# Cep68 (Centrosomal protein of 68 kDa), Mus musculus

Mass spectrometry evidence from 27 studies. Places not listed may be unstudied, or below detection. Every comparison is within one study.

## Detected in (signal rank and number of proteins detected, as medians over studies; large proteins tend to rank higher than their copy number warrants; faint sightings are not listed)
  heart  #2600 of 5400 (2 studies, 2000 to 3200)
  soleus muscle  #3000 of 4900 (2 studies, 2800 to 3100)
  embryonic stem cells  #3300 of 5500 (2 studies, 3100 to 3500)
  microglia  #4000 of 7000 (3 studies, 3400 to 4600)
  B cells  #4200 of 7500 (1 study)
  diaphragm  #4000 of 6100 (1 study)
  IMG microglial cells  #4700 of 7300 (1 study)
  spermatocytes  #4900 of 7000 (1 study)
  MIN6 cells  #5600 of 8300 (1 study)
  glomeruli  #6600 of 9700 (1 study)

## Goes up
  CYLD-deficient vs wild-type, day 4 of reprogramming, in mouse embryonic fibroblasts and early iPSC colonies during reprogramming with Yamanaka factors: quantified only in KO day 4 (n=3)
  tirapazamine-resistant subline (kept in 5 µM tirapazamine) vs parental line, in mouse MH22a hepatoma cells: 1.4× (n=3)
  round spermatids vs late diplotene spermatocytes, in sorted male germ cells from mouse testis: 3.7× (n=3)

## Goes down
  activated vs naive, in primary B cells from mouse lymph nodes: 1.7× (n=3)
  anti-CD40 (40 h) vs naive, in B cells purified from lymph nodes of adult C57BL/6 mice: 1.9× (n=3)
  anti-IgM (40 h) vs naive, in B cells purified from lymph nodes of adult C57BL/6 mice: 3.4× (n=3)
  anti-IgM + anti-CD40 (40 h) vs naive, in B cells purified from lymph nodes of adult C57BL/6 mice: 2.2× (n=3)
  anti-IgM + anti-CD40 + IL-4 (40 h) vs naive, in B cells purified from lymph nodes of adult C57BL/6 mice: 2.1× (n=3)
  4 weeks vs 1 week of age, in brain of C57BL/6J mice: 2.3× (n=9)
  4 weeks vs 1 week of age, in kidney of C57BL/6J mice: 1.7× (n=10)
  liver-specific Uox knockout vs control, in kidney of mice with hepatocyte-specific Uox deletion and control mice: 1.7× (n=6)
  CCl4 vs olive oil control, in liver of male C57BL/6 mice: 1.3× (n=3)
  IL-4 vs untreated, in cultured primary mouse mast cells: quantified only in untreated (n=4)
  IgE and IL-4 vs untreated, in cultured primary mouse mast cells: quantified only in untreated (n=4)
  IL-4 and IL-33 vs untreated, in cultured primary mouse mast cells: quantified only in untreated (n=4)
  IgE, IL-4 and IL-33 vs untreated, in cultured primary mouse mast cells: quantified only in untreated (n=4)
  beta-cell Vps41 knockout vs floxed control, in pancreatic islets of female mice: 2.3× (n=3)
  24 h 2D culture of primary hepatocytes vs whole liver, in primary hepatocytes isolated from liver of adult male C57BL/6NTac mice and 2D-cultured vs liver of adult male C57BL/6NTac mice: quantified only in Liver (n=8)

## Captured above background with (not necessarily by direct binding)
  FLAG-Eif4a2 isoform 1 pull-down vs empty FLAG vector, in anti-FLAG pull-downs from Eif4a2-knockout mouse embryonic stem cells: quantified only in Eif4a2 iso1 (n=3)

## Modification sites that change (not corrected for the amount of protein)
  S171 phosphorylation (Q8C0D9): etoposide (0.5 µM, 4 h) vs untreated, in mouse embryonic stem cells grown in SILAC medium: 2.7× lower (n=2)
  S419 phosphorylation (Q8C0D9): 32 °C vs 37 °C, both in 350 mOsm/l medium, in quiescent primary lung fibroblasts from mice, grown to confluence in culture: 1.5× higher (n=2)